# Rattus norvegicus Mzt2b – Mitotic spindle organizing protein 2B [A0A8I5ZVW0]

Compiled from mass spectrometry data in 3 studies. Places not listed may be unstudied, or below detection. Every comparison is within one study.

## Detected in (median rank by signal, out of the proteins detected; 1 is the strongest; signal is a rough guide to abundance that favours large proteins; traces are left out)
INS-1E cells: no. 4400 of 10000 (1 study)
hippocampus: no. 5600 of 8500 (2 studies)

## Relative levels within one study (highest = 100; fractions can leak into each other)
fractions of INS-1E cells: cytoplasm 100, membranes 60, whole 57, nucleus 47